## Cerebrospinal fluid proteome of patients with glioblastoma (rows 1–253 of 506)

Cerebrospinal fluid was collected from patients with glioblastoma, the most common malignant primary brain tumour in adults, as part of a prospective cohort used to test candidate fluid biomarkers. Whole fluid was digested without depleting abundant proteins and analysed by label-free mass spectrometry. The aim of this kind of liquid biopsy is to follow brain tumours without surgically sampling tissue.

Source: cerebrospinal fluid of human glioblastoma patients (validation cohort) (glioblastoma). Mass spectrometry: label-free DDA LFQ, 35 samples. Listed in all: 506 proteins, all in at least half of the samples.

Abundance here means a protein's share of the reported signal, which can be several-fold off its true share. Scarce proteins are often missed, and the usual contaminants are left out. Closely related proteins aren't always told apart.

| symbol | accession | description | abundance (ppm) |
| --- | --- | --- | --- |
| ALB | P02768 | Albumin | 460000 |
| TF | P02787 | Serotransferrin | 59000 |
| C3 | P01024 | Complement C3 | 30000 |
| APOA1 | P02647 | Apolipoprotein A-I | 30000 |
| SERPINA1 | P01009 | Alpha-1-antitrypsin | 25000 |
| HPX | P02790 | Hemopexin | 17000 |
| IGHG1 | P0DOX5 | Immunoglobulin gamma-1 heavy chain | 16000 |
| C4B | P0C0L5 | Complement C4-B | 16000 |
| HP | P00738 | Haptoglobin | 14000 |
| PTGDS | P41222 | Prostaglandin-H2 D-isomerase | 14000 |
| A2M | P01023 | Alpha-2-macroglobulin | 14000 |
| CLU | P10909 | Clusterin | 12000 |
| APOE | P02649 | Apolipoprotein E | 12000 |
| TTR | P02766 | Transthyretin | 11000 |
| ORM1 | P02763 | Alpha-1-acid glycoprotein 1 | 10000 |
| SERPINA3 | P01011 | Alpha-1-antichymotrypsin | 8900 |
| GC | P02774 | Vitamin D-binding protein | 8300 |
| CP | P00450 | Ceruloplasmin | 7900 |
| GSN | P06396 | Gelsolin | 7500 |
| P0DOX7 | P0DOX7 | Immunoglobulin kappa light chain | 6100 |
| SERPING1 | P05155 | Plasma protease C1 inhibitor | 5700 |
| SERPINF1 | P36955 | Pigment epithelium-derived factor | 5600 |
| SERPINC1 | P01008 | Antithrombin-III | 5500 |
| FN1 | P02751 | Fibronectin | 5400 |
| B2M | P61769 | Beta-2-microglobulin | 5300 |
| IGHG2 | P01859 | Immunoglobulin heavy constant gamma 2 | 5200 |
| CST3 | P01034 | Cystatin-C | 5200 |
| CFH | P08603 | Complement factor H | 5200 |
| DKK3 | Q9UBP4 | Dickkopf-related protein 3 | 5000 |
| ORM2 | P19652 | Alpha-1-acid glycoprotein 2 | 4600 |
| IGHA1 | P01876 | Immunoglobulin heavy constant alpha 1 | 4500 |
| APOA4 | P06727 | Apolipoprotein A-IV | 3800 |
| PLG | P00747 | Plasminogen | 3600 |
| AGT | P01019 | Angiotensinogen | 3200 |
| CFB | P00751 | Complement factor B | 3100 |
| APOH | P02749 | Beta-2-glycoprotein 1 | 3000 |
| CHGB | P05060 | Secretogranin-1 | 3000 |
| APLP1 | P51693 | Amyloid beta precursor like protein 1 | 2900 |
| SPARCL1 | Q14515 | SPARC-like protein 1 | 2800 |
| CNDP1 | Q96KN2 | Beta-Ala-His dipeptidase | 2700 |
| IGLC3/IGLC2/IGLC6 | P0DOY3 | Immunoglobulin lambda constant 3 | 2600 |
| FGA | P02671 | Fibrinogen alpha chain | 2500 |
| AHSG | P02765 | Alpha-2-HS-glycoprotein | 2400 |
| ENPP2 | Q13822 | Autotaxin | 2400 |
| APOA2 | P02652 | Apolipoprotein A-II | 2300 |
| F2 | P00734 | Prothrombin | 2300 |
| SPP1 | P10451 | Osteopontin | 2200 |
| VTN | P04004 | Vitronectin | 2100 |
| A1BG | P04217 | Alpha-1B-glycoprotein | 2100 |
| FGB | P02675 | Fibrinogen beta chain | 2000 |
| FCGBP | Q9Y6R7 | IgGFc-binding protein | 2000 |
| KNG1 | P01042 | Kininogen-1 | 1900 |
| C7 | P10643 | Complement component C7 | 1900 |
| APOD | P05090 | Apolipoprotein D | 1800 |
| APP | P05067 | Amyloid-beta precursor protein | 1800 |
| KLK6 | Q92876 | Kallikrein-6 | 1800 |
| ITIH4 | Q14624 | Inter-alpha-trypsin inhibitor heavy chain H4 | 1600 |
| FBLN1 | P23142 | Fibulin-1 | 1600 |
| LGALS3BP | Q08380 | Galectin-3-binding protein | 1600 |
| HRG | P04196 | Histidine-rich glycoprotein | 1600 |
| PCOLCE | Q15113 | Procollagen C-endopeptidase enhancer 1 | 1600 |
| AFM | P43652 | Afamin | 1600 |
| CNTN1 | Q12860 | Contactin-1 | 1500 |
| CHI3L1 | P36222 | Chitinase-3-like protein 1 | 1500 |
| SCG3 | Q8WXD2 | Secretogranin-3 | 1500 |
| PLTP | P55058 | Phospholipid transfer protein | 1500 |
| SERPIND1 | P05546 | Heparin cofactor 2 | 1400 |
| FGG | P02679 | Fibrinogen gamma chain | 1400 |
| IGKV3-20 | P01619 | Immunoglobulin kappa variable 3-20 | 1400 |
| AMBP | P02760 | Protein AMBP | 1400 |
| C1S | P09871 | Complement C1s subcomponent | 1300 |
| IGFBP7 | Q16270 | Insulin-like growth factor-binding protein 7 | 1300 |
| B4GAT1 | O43505 | Beta-1,4-glucuronyltransferase 1 | 1300 |
| CLSTN1 | O94985 | Calsyntenin-1 | 1300 |
| ITIH2 | P19823 | Inter-alpha-trypsin inhibitor heavy chain H2 | 1300 |
| CD14 | P08571 | Monocyte differentiation antigen CD14 | 1200 |
| IGKC | P01834 | Immunoglobulin kappa constant | 1200 |
| NCAM1 | P13591 | Neural cell adhesion molecule 1 | 1200 |
| IGKV2-29 | A2NJV5 | Immunoglobulin kappa variable 2-29 | 1200 |
| C1R | P00736 | Complement C1r subcomponent | 1100 |
| C5 | P01031 | Complement C5 | 1000 |
| CHL1 | O00533 | Neural cell adhesion molecule L1-like protein | 1000 |
| PRNP | P04156 | Major prion protein | 1000 |
| NELL2 | Q99435 | Protein kinase C-binding protein NELL2 | 1000 |
| AZGP1 | P25311 | Zinc-alpha-2-glycoprotein | 1000 |
| PSAP | P07602 | Prosaposin | 980 |
| ITIH1 | P19827 | Inter-alpha-trypsin inhibitor heavy chain H1 | 960 |
| SERPINA6 | P08185 | Corticosteroid-binding globulin | 950 |
| IGHG4 | P01861 | Immunoglobulin heavy constant gamma 4 | 930 |
| CHGA | P10645 | Chromogranin-A | 930 |
| CLEC3B | P05452 | Tetranectin | 890 |
| IGFBP2 | P18065 | Insulin-like growth factor-binding protein 2 | 860 |
| C9 | P02748 | Complement component C9 | 860 |
| EFEMP1 | Q12805 | EGF-containing fibulin-like extracellular matrix protein 1 | 850 |
| SERPINF2 | P08697 | Alpha-2-antiplasmin | 840 |
| C4A | P0C0L4 | Complement C4-A | 800 |
| SOD1 | P00441 | Superoxide dismutase [Cu-Zn] | 790 |
| NRCAM | Q92823 | Neuronal cell adhesion molecule | 780 |
| RBP4 | P02753 | Retinol-binding protein 4 | 770 |
| RNASE1 | P07998 | Ribonuclease pancreatic | 770 |
| IGHG3 | P01860 | Immunoglobulin heavy constant gamma 3 | 750 |
| PCSK1N | Q9UHG2 | ProSAAS | 750 |
| C2 | P06681 | Complement C2 | 750 |
| PROS1 | P07225 | Vitamin K-dependent protein S | 740 |
| LRG1 | P02750 | Leucine-rich alpha-2-glycoprotein | 730 |
| IGLL5/IGLC1 | P0DOX8 | Immunoglobulin lambda-1 light chain | 710 |
| NPC2 | P61916 | NPC intracellular cholesterol transporter 2 | 710 |
| SPARC | P09486 | SPARC | 680 |
| CFI | P05156 | Complement factor I | 680 |
| IGHM | P01871 | Immunoglobulin heavy constant mu | 660 |
| TIMP1 | P01033 | Metalloproteinase inhibitor 1 | 650 |
| CTSD | P07339 | Cathepsin D | 640 |
| PGLYRP2 | Q96PD5 | N-acetylmuramoyl-L-alanine amidase | 630 |
| CPE | P16870 | Carboxypeptidase E | 600 |
| VGF | O15240 | Neurosecretory protein VGF | 600 |
| LUM | P51884 | Lumican | 590 |
| IGFBP6 | P24592 | Insulin-like growth factor-binding protein 6 | 580 |
| GM2A | P17900 | Ganglioside GM2 activator | 580 |
| NID2 | Q14112 | Nidogen-2 | 570 |
| LSAMP | Q13449 | Limbic system-associated membrane protein | 570 |
| THY1 | P04216 | Thy-1 membrane glycoprotein | 560 |
| COL6A1 | P12109 | Collagen alpha-1(VI) chain | 550 |
| APOB | P04114 | Apolipoprotein B-100 | 550 |
| SOD3 | P08294 | Extracellular superoxide dismutase [Cu-Zn] | 550 |
| CD44 | P16070 | CD44 antigen | 520 |
| BCAN | Q96GW7 | Brevican core protein | 490 |
| SERPINA4 | P29622 | Kallistatin | 480 |
| PTPRZ1 | P23471 | Receptor-type tyrosine-protein phosphatase zeta | 470 |
| APOC3 | P02656 | Apolipoprotein C-III | 450 |
| F12 | P00748 | Coagulation factor XII | 440 |
| APOC1 | P02654 | Apolipoprotein C-I | 430 |
| OGN | P20774 | Mimecan | 430 |
| NTM | Q9P121 | Neurotrimin | 420 |
| PEBP1 | P30086 | Phosphatidylethanolamine-binding protein 1 | 410 |
| NBL1 | P41271 | Neuroblastoma suppressor of tumorigenicity 1 | 410 |
| CDH2 | P19022 | Cadherin-2 | 410 |
| CNTN2 | Q02246 | Contactin-2 | 400 |
| CRTAC1 | Q9NQ79 | Cartilage acidic protein 1 | 400 |
| SCG5 | P05408 | Neuroendocrine protein 7B2 | 400 |
| CD99L2 | Q8TCZ2 | CD99 antigen-like protein 2 | 370 |
| DAG1 | Q14118 | Dystroglycan 1 | 370 |
| C6 | P13671 | Complement component C6 | 360 |
| FAM3C | Q92520 | Protein FAM3C | 360 |
| SCG2 | P13521 | Secretogranin-2 | 360 |
| HSPG2 | P98160 | Basement membrane-specific heparan sulfate proteoglycan core protein | 360 |
| NCAM2 | O15394 | Neural cell adhesion molecule 2 | 350 |
| C8B | P07358 | Complement component C8 beta chain | 340 |
| GPX3 | P22352 | Glutathione peroxidase 3 | 330 |
| PKM | P14618 | Pyruvate kinase PKM | 310 |
| TGFBI | Q15582 | Transforming growth factor-beta-induced protein ig-h3 | 310 |
| PAM | P19021 | Peptidyl-glycine alpha-amidating monooxygenase | 310 |
| C1QB | P02746 | Complement C1q subcomponent subunit B | 310 |
| C8A | P07357 | Complement component C8 alpha chain | 310 |
| MEGF8 | Q7Z7M0 | Multiple epidermal growth factor-like domains protein 8 | 300 |
| BTD | P43251 | Biotinidase | 290 |
| ECM1 | Q16610 | Extracellular matrix protein 1 | 290 |
| SERPINA7 | P05543 | Thyroxine-binding globulin | 280 |
| CD163 | Q86VB7 | Scavenger receptor cysteine-rich type 1 protein M130 | 280 |
| PLXDC2 | Q6UX71 | Plexin domain-containing protein 2 | 280 |
| IGF2 | P01344 | Insulin-like growth factor 2 | 270 |
| SEZ6 | Q53EL9 | Seizure protein 6 homolog | 270 |
| C1QA | P02745 | Complement C1q subcomponent subunit A | 260 |
| SIRPA/SIRPB1 | P78324 | Tyrosine-protein phosphatase non-receptor type substrate 1 | 260 |
| KLKB1 | P03952 | Plasma kallikrein | 260 |
| PI16 | Q6UXB8 | Peptidase inhibitor 16 | 250 |
| IGKV3-15 | P01624 | Immunoglobulin kappa variable 3-15 | 240 |
| NPTX1 | Q15818 | Neuronal pentraxin-1 | 240 |
| NRXN3 | Q9Y4C0 | Neurexin-3 | 240 |
| RELN | P78509 | Reelin | 230 |
| ATP6AP1 | Q15904 | V-type proton ATPase subunit S1 | 230 |
| PON1 | P27169 | Serum paraoxonase/arylesterase 1 | 230 |
| HABP2 | Q14520 | Factor VII-activating protease | 230 |
| NUCB1 | Q02818 | Nucleobindin-1 | 220 |
| CALR | P27797 | Calreticulin | 210 |
| SEMA7A | O75326 | Semaphorin-7A | 210 |
| ACTB | P60709 | Actin, cytoplasmic 1 | 210 |
| PEBP4 | Q96S96 | Phosphatidylethanolamine-binding protein 4 | 210 |
| LMAN2 | Q12907 | Vesicular integral-membrane protein VIP36 | 210 |
| MMP2 | P08253 | 72 kDa type IV collagenase | 210 |
| NCAN | O14594 | Neurocan core protein | 200 |
| F5 | P12259 | Coagulation factor V | 200 |
| CFD | P00746 | Complement factor D | 200 |
| COL18A1 | P39060 | Collagen alpha-1(XVIII) chain | 200 |
| LDHB | P07195 | L-lactate dehydrogenase B chain | 200 |
| COL1A1 | P02452 | Collagen alpha-1(I) chain | 200 |
| C8G | P07360 | Complement component C8 gamma chain | 200 |
| CACNA2D1 | P54289 | Voltage-dependent calcium channel subunit alpha-2/delta-1 | 200 |
| OMG | P23515 | Oligodendrocyte-myelin glycoprotein | 190 |
| C4BPA | P04003 | C4b-binding protein alpha chain | 190 |
| APLP2 | Q06481 | Amyloid beta precursor like protein 2 | 190 |
| IGLV3-21 | P80748 | Immunoglobulin lambda variable 3-21 | 190 |
| APOL1 | O14791 | Apolipoprotein L1 | 190 |
| ATRN | O75882 | Attractin | 190 |
| SERPINA5 | P05154 | Plasma serine protease inhibitor | 180 |
| RARRES2 | Q99969 | Retinoic acid receptor responder protein 2 | 180 |
| IGSF8 | Q969P0 | Immunoglobulin superfamily member 8 | 180 |
| MCAM | P43121 | Cell surface glycoprotein MUC18 | 180 |
| CPB2 | Q96IY4 | Carboxypeptidase B2 | 180 |
| C1QC | P02747 | Complement C1q subcomponent subunit C | 180 |
| CADM3 | Q8N126 | Cell adhesion molecule 3 | 170 |
| UBA52/RPS27A/UBB/… | P62987 | Ubiquitin-ribosomal protein eL40 fusion protein | 170 |
| ISLR | O14498 | Immunoglobulin superfamily containing leucine-rich repeat protein | 170 |
| ALDOA | P04075 | Fructose-bisphosphate aldolase A | 170 |
| NEO1 | Q92859 | Neogenin | 170 |
| CADM4 | Q8NFZ8 | Cell adhesion molecule 4 | 160 |
| NFASC | O94856 | Neurofascin | 160 |
| CDH13 | P55290 | Cadherin-13 | 160 |
| P0DOX2 | P0DOX2 | Immunoglobulin alpha-2 heavy chain | 160 |
| GOT1 | P17174 | Aspartate aminotransferase, cytoplasmic | 160 |
| ALCAM | Q13740 | CD166 antigen | 160 |
| TIMP2 | P16035 | Metalloproteinase inhibitor 2 | 160 |
| OMD | Q99983 | Osteomodulin | 150 |
| LYNX1 | P0DP58 | Ly-6/neurotoxin-like protein 1 | 140 |
| WFIKKN2 | Q8TEU8 | WAP, Kazal, immunoglobulin, Kunitz and NTR domain-containing protein 2 | 140 |
| SAA4 | P35542 | Serum amyloid A-4 protein | 140 |
| RNASE4 | P34096 | Ribonuclease 4 | 140 |
| RNASET2 | O00584 | Ribonuclease T2 | 140 |
| NPTXR | O95502 | Neuronal pentraxin receptor | 140 |
| IGLV3-19 | P01714 | Immunoglobulin lambda variable 3-19 | 140 |
| IGLV7-46/IGLV7-43 | A0A075B6I9 | Immunoglobulin lambda variable 7-46 | 130 |
| FSTL1 | Q12841 | Follistatin-related protein 1 | 130 |
| CD59 | P13987 | CD59 glycoprotein | 130 |
| LY6H | O94772 | Lymphocyte antigen 6H | 130 |
| CADM1 | Q9BY67 | Cell adhesion molecule 1 | 130 |
| NRXN1 | Q9ULB1 | Neurexin-1 | 130 |
| FBLN5 | Q9UBX5 | Fibulin-5 | 130 |
| SERPINI1 | Q99574 | Neuroserpin | 120 |
| JCHAIN | P01591 | Immunoglobulin J chain | 120 |
| LCAT | P04180 | Phosphatidylcholine-sterol acyltransferase | 120 |
| COL1A2 | P08123 | Collagen alpha-2(I) chain | 120 |
| EPHA4 | P54764 | Ephrin type-A receptor 4 | 120 |
| IGHV3-15 | A0A0B4J1V0 | Immunoglobulin heavy variable 3-15 | 120 |
| NRXN2 | Q9P2S2 | Neurexin-2 | 120 |
| PENK | P01210 | Proenkephalin-A | 120 |
| LAMP2 | P13473 | Lysosome-associated membrane glycoprotein 2 | 120 |
| IGFALS | P35858 | Insulin-like growth factor-binding protein complex acid labile subunit | 110 |
| ECM2 | O94769 | Extracellular matrix protein 2 | 110 |
| IL6ST | P40189 | Interleukin-6 receptor subunit beta | 110 |
| MAN1A1 | P33908 | Mannosyl-oligosaccharide 1,2-alpha-mannosidase IA | 110 |
| HBA1 | P69905 | Hemoglobin subunit alpha | 110 |
| HBB | P68871 | Hemoglobin subunit beta | 110 |
| COL6A3 | P12111 | Collagen alpha-3(VI) chain | 110 |
| ENDOD1 | O94919 | Endonuclease domain-containing 1 protein | 110 |
| SEZ6L2 | Q6UXD5 | Seizure 6-like protein 2 | 100 |
| GOLM1 | Q8NBJ4 | Golgi membrane protein 1 | 100 |
| APOM | O95445 | Apolipoprotein M | 100 |
| SPOCK1 | Q08629 | Testican-1 | 97 |
| C16orf89 | Q6UX73 | UPF0764 protein C16orf89 | 96 |
| DBI | P07108 | Acyl-CoA-binding protein | 95 |
| MAN2A2 | P49641 | Alpha-mannosidase 2x | 95 |
| PIK3IP1 | Q96FE7 | Phosphoinositide-3-kinase-interacting protein 1 | 94 |
| NEGR1 | Q7Z3B1 | Neuronal growth regulator 1 | 94 |
| ALDOC | P09972 | Fructose-bisphosphate aldolase C | 93 |

Plasma proteins dominate, with albumin, transferrin, complement C3, apolipoprotein A-I and alpha-1-antitrypsin at the top, alongside CNS-derived proteins such as prostaglandin-H2 D-isomerase, transthyretin and secretogranin-1. Fibrinogen alpha and beta chains and haptoglobin rank fairly high, which may reflect blood–brain barrier disruption or some blood in the samples.